**Aedes aegypti 5572732 (Uncharacterized protein)**

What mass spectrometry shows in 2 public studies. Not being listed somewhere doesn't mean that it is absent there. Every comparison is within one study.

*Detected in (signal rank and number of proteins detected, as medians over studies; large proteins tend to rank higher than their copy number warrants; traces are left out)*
- embryo (Aedes aegypti with Wolbachia pipientis)  rank 610 of 1000 (1 study)
- midgut  rank 1700 of 2900 (1 study)

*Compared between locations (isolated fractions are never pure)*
- Aedes aegypti; early embryo vs testis: quantified only in embryo (n=3)